Lipoprotein (PA14_71450) in Pseudomonas aeruginosa

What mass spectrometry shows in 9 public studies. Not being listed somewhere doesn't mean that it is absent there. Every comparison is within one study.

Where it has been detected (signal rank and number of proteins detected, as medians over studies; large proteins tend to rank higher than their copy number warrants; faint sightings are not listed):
* cultured cells — #1100 of 2600 (7 studies, 500 to 1600)

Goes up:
* Pseudomonas aeruginosa PA14 cells grown in metal-replete chemically defined medium | 10 µM calprotectin vs untreated | 2.4-fold (n=5)
* Pseudomonas aeruginosa PA14 liquid cultures | 3 h vs 1 h of growth | 1.7-fold (n=4)